**A0A480LZI7 Putative hydroxypyruvate isomerase, Sus scrofa**

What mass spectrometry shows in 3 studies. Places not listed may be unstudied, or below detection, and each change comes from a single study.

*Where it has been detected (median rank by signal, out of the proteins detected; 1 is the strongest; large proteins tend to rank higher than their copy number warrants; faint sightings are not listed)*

heart — rank 800 of 1400 (1 study)
pituitary gland — rank 4100 of 6400 (1 study)

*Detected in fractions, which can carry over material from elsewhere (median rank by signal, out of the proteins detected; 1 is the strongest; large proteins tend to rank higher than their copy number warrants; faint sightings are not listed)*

seminal plasma, extracellular vesicles — rank 100 of 1200 (1 study)